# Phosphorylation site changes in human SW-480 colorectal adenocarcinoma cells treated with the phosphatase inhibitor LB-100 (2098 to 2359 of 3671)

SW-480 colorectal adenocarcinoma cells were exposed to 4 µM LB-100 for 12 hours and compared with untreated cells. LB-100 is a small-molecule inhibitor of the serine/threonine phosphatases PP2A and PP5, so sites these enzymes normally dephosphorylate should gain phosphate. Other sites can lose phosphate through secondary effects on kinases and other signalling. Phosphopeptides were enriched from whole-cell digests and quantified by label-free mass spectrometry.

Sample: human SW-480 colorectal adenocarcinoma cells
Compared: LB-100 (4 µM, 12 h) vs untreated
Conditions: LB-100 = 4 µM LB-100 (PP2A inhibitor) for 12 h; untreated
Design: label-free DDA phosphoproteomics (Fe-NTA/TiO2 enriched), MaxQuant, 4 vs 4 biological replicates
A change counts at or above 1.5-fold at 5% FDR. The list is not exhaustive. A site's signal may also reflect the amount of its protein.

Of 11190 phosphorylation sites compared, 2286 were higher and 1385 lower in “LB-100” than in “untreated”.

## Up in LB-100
H1-4 S2 (Histone H1.4) [P10412]  2.4×, 4/4 agree
DPF2 S200 (Zinc finger protein ubi-d4) [Q92785]  2.4×, 4/4 agree
PDXDC1 S757 (Pyridoxal-dependent decarboxylase domain-containing protein 1) [Q6P996]  2.4×, 4/4 agree
ATRX S704 (Transcriptional regulator ATRX) [P46100]  2.4×, 4/4 agree
MAGED2 T72 (Melanoma-associated antigen D2) [Q9UNF1]  2.4×, 4/4 agree
EHMT2 S246 (Histone-lysine N-methyltransferase EHMT2) [Q96KQ7]  2.4×, 4/4 agree
FRYL S2272 (Protein furry homolog-like) [O94915]  2.4×, 4/4 agree
TMEM184B S388 (Transmembrane protein 184B) [Q9Y519]  2.4×, 4/4 agree
ARFGAP3 S331 (ADP-ribosylation factor GTPase-activating protein 3) [Q9NP61]  2.3×, 4/4 agree
AVEN S261 (Cell death regulator Aven) [Q9NQS1]  2.3×, 3/3 agree
CAVIN1 S169 (Caveolae-associated protein 1) [Q6NZI2]  2.3×, 3/3 agree
TK1 S231 (Thymidine kinase, cytosolic) [P04183]  2.3×, 4/4 agree
MAP7 S161 (Ensconsin) [Q14244]  2.3×, 3/3 agree
AVL9 S244 (Late secretory pathway protein AVL9 homolog) [Q8NBF6]  2.3×, 4/4 agree
RIF1 S1876 (Telomere-associated protein RIF1) [Q5UIP0]  2.3×, 4/4 agree
EIF2B4 S130 (Translation initiation factor eIF2B subunit delta) [Q9UI10]  2.3×, 4/4 agree
XRCC1 T257 (DNA repair protein XRCC1) [P18887]  2.3×, 4/4 agree
PARN S557 (Poly(A)-specific ribonuclease PARN) [O95453]  2.3×, 4/4 agree
NUP35 S66 (Nucleoporin NUP35) [Q8NFH5]  2.3×, 4/4 agree
ENSA S109 (Alpha-endosulfine) [O43768]  2.3×, 4/4 agree
UBE2J1 S266 (Ubiquitin-conjugating enzyme E2 J1) [Q9Y385]  2.3×, 4/4 agree
ANLN S417 (Anillin) [Q9NQW6]  2.3×, 4/4 agree
PHLDB2 T404 (Pleckstrin homology-like domain family B member 2) [Q86SQ0]  2.3×, 4/4 agree
SEPTIN9 T142 (Septin-9) [Q9UHD8]  2.3×, 4/4 agree
TCOF1 T1358 (Treacle protein) [Q13428]  2.3×, 4/4 agree
SH2D5 S12 (SH2 domain-containing protein 5) [Q6ZV89]  2.3×, 3/3 agree
ANKLE2 T541 (Ankyrin repeat and LEM domain-containing protein 2) [Q86XL3]  2.3×, 4/4 agree
PPP1R9B S100 (Neurabin-2) [Q96SB3]  2.3×, 4/4 agree
KIF15 S1141 (Kinesin-like protein KIF15) [Q9NS87]  2.3×, 4/4 agree
HSPH1 T815 (Heat shock protein 105 kDa) [Q92598]  2.3×, 4/4 agree
DOCK7 S888 (Dedicator of cytokinesis protein 7) [Q96N67]  2.3×, 4/4 agree
KLC1 S460 (Kinesin light chain 1) [Q07866]  2.3×, 4/4 agree
ANKLE2 S919 (Ankyrin repeat and LEM domain-containing protein 2) [Q86XL3]  2.3×, 3/3 agree
R3HCC1 S236 (R3H and coiled-coil domain-containing protein 1) [Q9Y3T6]  2.3×, 4/4 agree
KRT18 S15 (Keratin, type I cytoskeletal 18) [P05783]  2.3×, 4/4 agree
ANLN S485 (Anillin) [Q9NQW6]  2.3×, 4/4 agree
RPS6 S246 (Small ribosomal subunit protein eS6) [P62753]  2.3×, 3/3 agree
PPP2R5C S497 (Serine/threonine-protein phosphatase 2A 56 kDa regulatory subunit gamma isoform) [Q13362]  2.3×, 3/3 agree
EPS15L1 S593 (Epidermal growth factor receptor substrate 15-like 1) [Q9UBC2]  2.3×, 4/4 agree
FNBP1L S488 (Formin-binding protein 1-like) [Q5T0N5]  2.3×, 4/4 agree
PNN S66 (Pinin) [Q9H307]  2.3×, 4/4 agree
MKI67 S2299 (Proliferation marker protein Ki-67) [P46013]  2.3×, 3/3 agree
ARHGAP11A S868 (Rho GTPase-activating protein 11A) [Q6P4F7]  2.3×, 4/4 agree
VIM S430 (Vimentin) [P08670]  2.3×, 4/4 agree
CAMSAP1 S416 (Calmodulin-regulated spectrin-associated protein 1) [Q5T5Y3]  2.3×, 3/3 agree
CEP120 T368 (Centrosomal protein of 120 kDa) [Q8N960]  2.3×, 4/4 agree
CSNK1A1 T321 (Casein kinase I isoform alpha) [P48729]  2.3×, 4/4 agree
PTPN12 S468 (Tyrosine-protein phosphatase non-receptor type 12) [Q05209]  2.3×, 4/4 agree
RNASEH1 S74 (Ribonuclease H1) [O60930]  2.3×, 3/3 agree
FYN/YES1/SRC Y420 (Tyrosine-protein kinase Fyn) [P06241]  2.3×, 4/4 agree
PEX1 S1181 (Peroxisomal ATPase PEX1) [O43933]  2.3×, 4/4 agree
CLASP1 S1223 (CLIP-associating protein 1) [Q7Z460]  2.3×, 4/4 agree
PPP1R10 T256 (Serine/threonine-protein phosphatase 1 regulatory subunit 10) [Q96QC0]  2.3×, 4/4 agree
NCOR1 S70 (Nuclear receptor corepressor 1) [O75376]  2.3×, 4/4 agree
BCL9L T129 (B-cell CLL/lymphoma 9-like protein) [Q86UU0]  2.3×, 4/4 agree
MAP1S S582 (Microtubule-associated protein 1S) [Q66K74]  2.3×, 3/3 agree
CAD S1406 (Multifunctional protein CAD) [P27708]  2.3×, 4/4 agree
FAM83H S998 (Protein FAM83H) [Q6ZRV2]  2.3×, 2/2 agree
SPEN S1278 (Msx2-interacting protein) [Q96T58]  2.3×, 4/4 agree
SRGAP2 S916 (SLIT-ROBO Rho GTPase-activating protein 2) [O75044]  2.3×, 4/4 agree
PDLIM4 S135 (PDZ and LIM domain protein 4) [P50479]  2.3×, 4/4 agree
BABAM1 S29 (BRISC and BRCA1-A complex member 1) [Q9NWV8]  2.3×, 4/4 agree
PPFIBP1 S460 (Liprin-beta-1) [Q86W92]  2.3×, 3/3 agree
HTATSF1 S387 (17S U2 SnRNP complex component HTATSF1) [O43719]  2.3×, 4/4 agree
PXN S106 (Paxillin) [P49023]  2.3×, 4/4 agree
TMEM163 S12 (Transmembrane protein 163) [Q8TC26]  2.3×, 4/4 agree
DYNC1H1 S4368 (Cytoplasmic dynein 1 heavy chain 1) [Q14204]  2.3×, 4/4 agree
SKA3 S110 (Spindle and kinetochore-associated protein 3) [Q8IX90]  2.3×, 4/4 agree
RRP8 S126 (Ribosomal RNA-processing protein 8) [O43159]  2.3×, 4/4 agree
NCAPD2 T1339 (Condensin complex subunit 1) [Q15021]  2.3×, 4/4 agree
TMCO1 S111 (Calcium load-activated calcium channel) [Q9UM00]  2.3×, 4/4 agree
ULK1 S556 (Serine/threonine-protein kinase ULK1) [O75385]  2.3×, 4/4 agree
EPPK1 T34 (Epiplakin) [P58107]  2.3×, 4/4 agree
HTATSF1 S403 (17S U2 SnRNP complex component HTATSF1) [O43719]  2.3×, 2/2 agree
SMAD3 S416 (Mothers against decapentaplegic homolog 3) [P84022]  2.3×, 3/3 agree
CKAP2 T582 (Cytoskeleton-associated protein 2) [Q8WWK9]  2.3×, 4/4 agree
ANLN S792 (Anillin) [Q9NQW6]  2.3×, 4/4 agree
PPFIBP1 S540 (Liprin-beta-1) [Q86W92]  2.3×, 4/4 agree
HDAC1 S406 (Histone deacetylase 1) [Q13547]  2.3×, 4/4 agree
DYNC1LI2 S383 (Cytoplasmic dynein 1 light intermediate chain 2) [O43237]  2.3×, 4/4 agree
NCOR1 S2315 (Nuclear receptor corepressor 1) [O75376]  2.3×, 4/4 agree
HDGF T200 (Hepatoma-derived growth factor) [P51858]  2.3×, 4/4 agree
UBAP2L S416 (Ubiquitin-associated protein 2-like) [Q14157]  2.3×, 4/4 agree
ANXA2 Y24 (Annexin A2) [P07355]  2.3×, 4/4 agree
SPECC1L T874 (Cytospin-A) [Q69YQ0]  2.3×, 4/4 agree
ARHGAP5 S765 (Rho GTPase-activating protein 5) [Q13017]  2.3×, 3/3 agree
BUB1 S459 (Mitotic checkpoint serine/threonine-protein kinase BUB1) [O43683]  2.3×, 3/3 agree
RRP15 S11 (RRP15-like protein) [Q9Y3B9]  2.3×, 4/4 agree
MAP4 S787 (Microtubule-associated protein 4) [P27816]  2.3×, 4/4 agree
TRIM28 S489 (Transcription intermediary factor 1-beta) [Q13263]  2.3×, 4/4 agree
NES S564 (Nestin) [P48681]  2.3×, 4/4 agree
NUDT9 S121 (ADP-ribose pyrophosphatase, mitochondrial) [Q9BW91]  2.3×, 2/2 agree
MDC1 T1800 (Mediator of DNA damage checkpoint protein 1) [Q14676]  2.3×, 4/4 agree
IRS2 S365 (Insulin receptor substrate 2) [Q9Y4H2]  2.3×, 4/4 agree
PDS5B S1379 (Sister chromatid cohesion protein PDS5 homolog B) [Q9NTI5]  2.3×, 4/4 agree
TMPO T208 (Lamina-associated polypeptide 2, isoforms beta/gamma) [P42167]  2.3×, 4/4 agree
PCM1 S93 (Pericentriolar material 1 protein) [Q15154]  2.3×, 4/4 agree
AKAP13 S2563 (A-kinase anchor protein 13) [Q12802]  2.3×, 2/2 agree
DCUN1D5 S9 (DCN1-like protein 5) [Q9BTE7]  2.3×, 4/4 agree
CIT S1432 (Citron Rho-interacting kinase) [O14578]  2.3×, 4/4 agree
SMARCD2 T217 (SWI/SNF-related matrix-associated actin-dependent regulator of chromatin subfamily D member 2) [Q92925]  2.3×, 4/4 agree
BLTP3A S444 (Bridge-like lipid transfer protein family member 3A) [Q6BDS2]  2.3×, 4/4 agree
EIF4H S14 (Eukaryotic translation initiation factor 4H) [Q15056]  2.3×, 4/4 agree
MFF S155 (Mitochondrial fission factor) [Q9GZY8]  2.3×, 4/4 agree
IRS2 S306 (Insulin receptor substrate 2) [Q9Y4H2]  2.2×, 3/3 agree
PRRC2A S1147 (Protein PRRC2A) [P48634]  2.2×, 4/4 agree
TNRC6B S803 (Trinucleotide repeat-containing gene 6B protein) [Q9UPQ9]  2.2×, 4/4 agree
BRCA1 S694 (Breast cancer type 1 susceptibility protein) [P38398]  2.2×, 4/4 agree
ADGRE5 S831 (Adhesion G protein-coupled receptor E5) [P48960]  2.2×, 4/4 agree
ZFC3H1 S352 (Zinc finger C3H1 domain-containing protein) [O60293]  2.2×, 4/4 agree
OXR1 S91 (Oxidation resistance protein 1) [Q8N573]  2.2×, 4/4 agree
MKI67 S1628 (Proliferation marker protein Ki-67) [P46013]  2.2×, 3/3 agree
PAK1 T212 (Serine/threonine-protein kinase PAK 1) [Q13153]  2.2×, 4/4 agree
CTDSPL2 S28 (CTD small phosphatase-like protein 2) [Q05D32]  2.2×, 3/3 agree
TROAP S98 (Tastin) [Q12815]  2.2×, 4/4 agree
CLASP2 S1013 (CLIP-associating protein 2) [O75122]  2.2×, 2/2 agree
PPP1R13L S395 (RelA-associated inhibitor) [Q8WUF5]  2.2×, 4/4 agree
MAP1B T1282 (Microtubule-associated protein 1B) [P46821]  2.2×, 4/4 agree
SHROOM3 S1656 (Protein Shroom3) [Q8TF72]  2.2×, 3/3 agree
LSR S432 (Lipolysis-stimulated lipoprotein receptor) [Q86X29]  2.2×, 4/4 agree
ARHGEF1 S863 (Rho guanine nucleotide exchange factor 1) [Q92888]  2.2×, 4/4 agree
OSBP S382 (Oxysterol-binding protein 1) [P22059]  2.2×, 2/2 agree
MCM4 S120 (DNA replication licensing factor MCM4) [P33991]  2.2×, 4/4 agree
MAVS S258 (Mitochondrial antiviral-signaling protein) [Q7Z434]  2.2×, 3/3 agree
FAM53C S254 (Protein FAM53C) [Q9NYF3]  2.2×, 2/2 agree
RBM22 S142 (Pre-mRNA-splicing factor RBM22) [Q9NW64]  2.2×, 4/4 agree
ZCCHC8 T479 (Zinc finger CCHC domain-containing protein 8) [Q6NZY4]  2.2×, 4/4 agree
PCYT1A S233 (Choline-phosphate cytidylyltransferase A) [P49585]  2.2×, 4/4 agree
TRIM29 T476 (Tripartite motif-containing protein 29) [Q14134]  2.2×, 3/3 agree
PLEKHG2 S90 (Pleckstrin homology domain-containing family G member 2) [Q9H7P9]  2.2×, 2/2 agree
ANXA2 S26 (Annexin A2) [P07355]  2.2×, 4/4 agree

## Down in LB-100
FANCM S1673 and/or S1674 (Fanconi anemia group M protein) [Q8IYD8]  1.6×, 2/2 agree
SHROOM3 S443 (Protein Shroom3) [Q8TF72]  1.6×, 4/4 agree
SRRM2 S2684 (Serine/arginine repetitive matrix protein 2) [Q9UQ35]  1.6×, 2/2 agree
ICE1 S1854 (Little elongation complex subunit 1) [Q9Y2F5]  1.6×, 4/4 agree
ATP2A2 S663 (Sarcoplasmic/endoplasmic reticulum calcium ATPase 2) [P16615]  1.6×, 4/4 agree
GATAD2A S100 (Transcriptional repressor p66-alpha) [Q86YP4]  1.6×, 4/4 agree
CENPC S710 and/or S713 (Centromere protein C) [Q03188]  1.6×, 3/3 agree
PHF12 S131 (PHD finger protein 12) [Q96QT6]  1.6×, 4/4 agree
ARHGEF40 S262 (Rho guanine nucleotide exchange factor 40) [Q8TER5]  1.6×, 3/3 agree
MUS81 S95 (Structure-specific endonuclease subunit MUS81) [Q96NY9]  1.6×, 4/4 agree
ZNF629 S28 (Zinc finger protein 629) [Q9UEG4]  1.6×, 4/4 agree
SYMPK S1173 (Symplekin) [Q92797]  1.6×, 4/4 agree
PGRMC2 T211 (Membrane-associated progesterone receptor component 2) [O15173]  1.6×, 4/4 agree
TCF12 S559 (Transcription factor 12) [Q99081]  1.6×, 4/4 agree
DLG1 S575 (Disks large homolog 1) [Q12959]  1.6×, 4/4 agree
PHF3 S1133 (PHD finger protein 3) [Q92576]  1.6×, 4/4 agree
ATRX S1061 (Transcriptional regulator ATRX) [P46100]  1.6×, 4/4 agree
PCM1 S533 (Pericentriolar material 1 protein) [Q15154]  1.6×, 4/4 agree
CHD2 S1364 (Chromodomain-helicase-DNA-binding protein 2) [O14647]  1.6×, 3/3 agree
NCOR2 S1479 (Nuclear receptor corepressor 2) [Q9Y618]  1.6×, 4/4 agree
PALB2 S781 (Partner and localizer of BRCA2) [Q86YC2]  1.6×, 4/4 agree
BCLAF1 S119 and/or S122 and/or S125 (Bcl-2-associated transcription factor 1) [Q9NYF8]  1.6×, 4/4 agree
SLC20A1 S269 (Sodium-dependent phosphate transporter 1) [Q8WUM9]  1.6×, 4/4 agree
RFC1 S368 (Replication factor C subunit 1) [P35251]  1.6×, 4/4 agree
YEATS2 S447 (YEATS domain-containing protein 2) [Q9ULM3]  1.6×, 4/4 agree
NGDN S142 (Neuroguidin) [Q8NEJ9]  1.6×, 4/4 agree
LEMD3 S259 (Inner nuclear membrane protein Man1) [Q9Y2U8]  1.6×, 4/4 agree
ZDHHC5 S554 (Palmitoyltransferase ZDHHC5) [Q9C0B5]  1.6×, 4/4 agree
ZZZ3 S130 and/or S131 and/or S135 (ZZ-type zinc finger-containing protein 3) [Q8IYH5]  1.6×, 2/2 agree
TNRC18 S1957 (Trinucleotide repeat-containing gene 18 protein) [O15417]  1.6×, 3/3 agree
PGRMC1 S181 (Membrane-associated progesterone receptor component 1) [O00264]  1.6×, 4/4 agree
EHBP1L1 S1017 (EH domain-binding protein 1-like protein 1) [Q8N3D4]  1.6×, 4/4 agree
FRA10AC1 S278 (Protein FRA10AC1) [Q70Z53]  1.6×, 4/4 agree
RAD18 S99 (E3 ubiquitin-protein ligase RAD18) [Q9NS91]  1.6×, 3/3 agree
ADAR S823 (Double-stranded RNA-specific adenosine deaminase) [P55265]  1.6×, 4/4 agree
EDC4 S879 (Enhancer of mRNA-decapping protein 4) [Q6P2E9]  1.6×, 4/4 agree
CHAMP1 S436 (Chromosome alignment-maintaining phosphoprotein 1) [Q96JM3]  1.6×, 4/4 agree
CHAMP1 S405 (Chromosome alignment-maintaining phosphoprotein 1) [Q96JM3]  1.6×, 4/4 agree
RBBP6 S772 (E3 ubiquitin-protein ligase RBBP6) [Q7Z6E9]  1.6×, 4/4 agree
TCOF1 S762 and/or S764 and/or S765 (Treacle protein) [Q13428]  1.6×, 3/3 agree
BPTF S1297 (Nucleosome-remodeling factor subunit BPTF) [Q12830]  1.6×, 2/2 agree
PROX1 S179 (Prospero homeobox protein 1) [Q92786]  1.6×, 4/4 agree
ADAM22 S834 (Disintegrin and metalloproteinase domain-containing protein 22) [Q9P0K1]  1.6×, 4/4 agree
BOD1L1 S2986 (Biorientation of chromosomes in cell division protein 1-like 1) [Q8NFC6]  1.6×, 4/4 agree
NIBAN2 S641 (Protein Niban 2) [Q96TA1]  1.6×, 4/4 agree
SETD1A T540 (Histone-lysine N-methyltransferase SETD1A) [O15047]  1.6×, 4/4 agree
ADNP S953 (Activity-dependent neuroprotector homeobox protein) [Q9H2P0]  1.6×, 4/4 agree
AMFR S523 (E3 ubiquitin-protein ligase AMFR) [Q9UKV5]  1.6×, 4/4 agree
TCF3 S379 (Transcription factor E2-alpha) [P15923]  1.6×, 4/4 agree
ZNF385A S160 (Zinc finger protein 385A) [Q96PM9]  1.6×, 4/4 agree
GTF3C1 S739 (General transcription factor 3C polypeptide 1) [Q12789]  1.6×, 4/4 agree
ZFC3H1 S949 (Zinc finger C3H1 domain-containing protein) [O60293]  1.6×, 4/4 agree
SRRM2 S2688 (Serine/arginine repetitive matrix protein 2) [Q9UQ35]  1.6×, 4/4 agree
BRD1 S1052 (Bromodomain-containing protein 1) [O95696]  1.6×, 4/4 agree
KMT2B S821 (Histone-lysine N-methyltransferase 2B) [Q9UMN6]  1.6×, 4/4 agree
MGA S449 (MAX gene-associated protein) [Q8IWI9]  1.6×, 4/4 agree
ZFHX3 S2230 (Zinc finger homeobox protein 3) [Q15911]  1.6×, 2/2 agree
GZF1 S613 (GDNF-inducible zinc finger protein 1) [Q9H116]  1.6×, 4/4 agree
BAZ1B S349 (Tyrosine-protein kinase BAZ1B) [Q9UIG0]  1.6×, 4/4 agree
PHC3 S616 (Polyhomeotic-like protein 3) [Q8NDX5]  1.6×, 4/4 agree
RBM15 S257 and/or S259 (RNA-binding protein 15) [Q96T37]  1.6×, 4/4 agree
CHAMP1 S427 (Chromosome alignment-maintaining phosphoprotein 1) [Q96JM3]  1.6×, 4/4 agree
WWP2 S211 (NEDD4-like E3 ubiquitin-protein ligase WWP2) [O00308]  1.6×, 4/4 agree
NCOA7 S211 (Nuclear receptor coactivator 7) [Q8NI08]  1.6×, 3/3 agree
RBM8A S56 (RNA-binding protein 8A) [Q9Y5S9]  1.6×, 4/4 agree
GTF3C1 S1068 (General transcription factor 3C polypeptide 1) [Q12789]  1.6×, 4/4 agree
CEP131 S381 (Centrosomal protein of 131 kDa) [Q9UPN4]  1.6×, 4/4 agree
HTATSF1 S579 (17S U2 SnRNP complex component HTATSF1) [O43719]  1.6×, 4/4 agree
FHOD1 S367 (FH1/FH2 domain-containing protein 1) [Q9Y613]  1.6×, 3/3 agree
RAI1 S1374 (Retinoic acid-induced protein 1) [Q7Z5J4]  1.6×, 4/4 agree
CHERP T819 (Calcium homeostasis endoplasmic reticulum protein) [Q8IWX8]  1.6×, 4/4 agree
RSF1 S1345 (Remodeling and spacing factor 1) [Q96T23]  1.6×, 4/4 agree
TMPO S66 (Lamina-associated polypeptide 2, isoform alpha) [P42166]  1.6×, 4/4 agree
DOCK4 S1700 (Dedicator of cytokinesis protein 4) [Q8N1I0]  1.6×, 4/4 agree
EP400 S722 (E1A-binding protein p400) [Q96L91]  1.6×, 2/2 agree
ATAD2 S1233 (ATPase family AAA domain-containing protein 2) [Q6PL18]  1.6×, 4/4 agree
RBBP6 S861 (E3 ubiquitin-protein ligase RBBP6) [Q7Z6E9]  1.6×, 4/4 agree
SRSF2 S206 (Serine/arginine-rich splicing factor 2) [Q01130]  1.6×, 4/4 agree
ZBTB7A S526 (Zinc finger and BTB domain-containing protein 7A) [O95365]  1.6×, 4/4 agree
REPS1 S162 (RalBP1-associated Eps domain-containing protein 1) [Q96D71]  1.6×, 4/4 agree
TOP2A S1393 (DNA topoisomerase 2-alpha) [P11388]  1.6×, 4/4 agree
SRFBP1 S264 (Serum response factor-binding protein 1) [Q8NEF9]  1.6×, 4/4 agree
NSD1 S483 (Histone-lysine N-methyltransferase, H3 lysine-36 specific) [Q96L73]  1.6×, 3/3 agree
RSF1 S1310 (Remodeling and spacing factor 1) [Q96T23]  1.6×, 4/4 agree
DLX6 S127 (Homeobox protein DLX-6) [P56179]  1.6×, 3/3 agree
ACTN4/ACTN1 S159 (Alpha-actinin-4) [O43707]  1.6×, 4/4 agree
KMT2D S1671 (Histone-lysine N-methyltransferase 2D) [O14686]  1.6×, 4/4 agree
AFF4 S1058 (AF4/FMR2 family member 4) [Q9UHB7]  1.6×, 4/4 agree
KRI1 S628 (Protein KRI1 homolog) [Q8N9T8]  1.6×, 4/4 agree
SRRM2 S536 (Serine/arginine repetitive matrix protein 2) [Q9UQ35]  1.6×, 4/4 agree
C2orf49 S193 (Ashwin) [Q9BVC5]  1.6×, 4/4 agree
PHAX T349 (Phosphorylated adapter RNA export protein) [Q9H814]  1.6×, 4/4 agree
ESS2 S292 (Splicing factor ESS-2 homolog) [Q96DF8]  1.6×, 4/4 agree
SLC4A7 S403 (Sodium bicarbonate cotransporter 3) [Q9Y6M7]  1.6×, 4/4 agree
L3MBTL2 S67 (Lethal(3)malignant brain tumor-like protein 2) [Q969R5]  1.6×, 4/4 agree
RBM15 S678 (RNA-binding protein 15) [Q96T37]  1.6×, 4/4 agree
RCOR3 S156 (REST corepressor 3) [Q9P2K3]  1.6×, 4/4 agree
IWS1 S69 (Protein IWS1 homolog) [Q96ST2]  1.6×, 3/3 agree
RBM15 S659 (RNA-binding protein 15) [Q96T37]  1.6×, 4/4 agree
IWS1 S196 (Protein IWS1 homolog) [Q96ST2]  1.6×, 4/4 agree
SLC26A6 S752 (Solute carrier family 26 member 6) [Q9BXS9]  1.6×, 4/4 agree
SYMPK S1259 (Symplekin) [Q92797]  1.6×, 4/4 agree
SP6 S20 (Transcription factor Sp6) [Q3SY56]  1.6×, 4/4 agree
DOT1L S834 (Histone-lysine N-methyltransferase, H3 lysine-79 specific) [Q8TEK3]  1.6×, 4/4 agree
U2AF2 S2 (Splicing factor U2AF 65 kDa subunit) [P26368]  1.6×, 4/4 agree
TOMM6 S9 and/or S13 (Mitochondrial import receptor subunit TOM6 homolog) [Q96B49]  1.6×, 4/4 agree
SMC3 S1067 (Structural maintenance of chromosomes protein 3) [Q9UQE7]  1.6×, 4/4 agree
DDX41 S68 (Probable ATP-dependent RNA helicase DDX41) [Q9UJV9]  1.6×, 4/4 agree
CTNNB1 S191 (Catenin beta-1) [P35222]  1.6×, 4/4 agree
PHF8 S880 (Histone lysine demethylase PHF8) [Q9UPP1]  1.6×, 4/4 agree
CHD9 S550 (Chromodomain-helicase-DNA-binding protein 9) [Q3L8U1]  1.6×, 4/4 agree
GCFC2 T97 (Intron Large complex component GCFC2) [P16383]  1.6×, 4/4 agree
RETREG3 S258 and/or S260 (Reticulophagy regulator 3) [Q86VR2]  1.6×, 4/4 agree
TBC1D4 S591 (TBC1 domain family member 4) [O60343]  1.6×, 4/4 agree
MYO18A S101 (Unconventional myosin-XVIIIa) [Q92614]  1.6×, 2/2 agree
TJP1 S284 (Tight junction protein 1) [Q07157]  1.6×, 3/3 agree
MED1 S1207 (Mediator of RNA polymerase II transcription subunit 1) [Q15648]  1.6×, 4/4 agree
MYO18A S74 (Unconventional myosin-XVIIIa) [Q92614]  1.6×, 3/3 agree
SPEN S2126 (Msx2-interacting protein) [Q96T58]  1.6×, 4/4 agree
NCOR1 S1472 (Nuclear receptor corepressor 1) [O75376]  1.6×, 4/4 agree
NCBP3 S25 (Nuclear cap-binding protein subunit 3) [Q53F19]  1.6×, 4/4 agree
SRRM2 S377 (Serine/arginine repetitive matrix protein 2) [Q9UQ35]  1.6×, 4/4 agree
PRDM2 S643 (PR domain zinc finger protein 2) [Q13029]  1.6×, 4/4 agree
KMT2A S1837 (Histone-lysine N-methyltransferase 2A) [Q03164]  1.6×, 4/4 agree
PHB2 S291 (Prohibitin-2) [Q99623]  1.6×, 4/4 agree
FNBP4 S508 (Formin-binding protein 4) [Q8N3X1]  1.6×, 4/4 agree
IGF2R S2409 (Cation-independent mannose-6-phosphate receptor) [P11717]  1.6×, 4/4 agree
NUFIP1 S403 (FMR1-interacting protein NUFIP1) [Q9UHK0]  1.6×, 3/3 agree
TJP2 S702 (Tight junction protein 2) [Q9UDY2]  1.6×, 3/3 agree
USP42 S1226 (Ubiquitin carboxyl-terminal hydrolase 42) [Q9H9J4]  1.6×, 4/4 agree
SRRM2 S1731 and/or S1732 (Serine/arginine repetitive matrix protein 2) [Q9UQ35]  1.6×, 4/4 agree